== Protein STRUBBELIG-RECEPTOR FAMILY 8 (SRF8) in Arabidopsis thaliana ==

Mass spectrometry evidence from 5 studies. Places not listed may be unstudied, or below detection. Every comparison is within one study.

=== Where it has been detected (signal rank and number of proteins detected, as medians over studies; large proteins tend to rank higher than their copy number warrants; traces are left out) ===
seedling; no. 3200 of 5400 (2 studies, 2400 to 4000)
whole plant; no. 6900 of 10000 (1 study)

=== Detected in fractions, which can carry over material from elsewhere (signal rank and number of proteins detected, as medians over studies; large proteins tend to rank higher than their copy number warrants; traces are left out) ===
root, plasma membrane; no. 760 of 4800 (1 study)

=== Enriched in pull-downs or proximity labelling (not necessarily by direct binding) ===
streptavidin pull-downs from roots of Arabidopsis thaliana seedlings fed biotin; CASP1-TurboID vs cytosolic TurboID: quantified only in CASP1-TurboID (n=3)